Title: Caenorhabditis elegans dhs-29 DeHydrogenases, Short chain

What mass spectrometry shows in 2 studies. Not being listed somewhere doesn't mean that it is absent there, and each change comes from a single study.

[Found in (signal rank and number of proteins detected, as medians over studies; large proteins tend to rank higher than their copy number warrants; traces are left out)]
- young adult	#3200 of 5400 (1 study)

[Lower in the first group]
- whole L1 larvae of Caenorhabditis elegans (wild type N2) | UV-B (60 mJ/cm2, 6 h) vs mock treatment | 2.4x (n=5)
- whole L1 larvae of Caenorhabditis elegans lin-52(n771) mutants | UV-B (60 mJ/cm2, 6 h) vs mock treatment | 6.5x (n=5)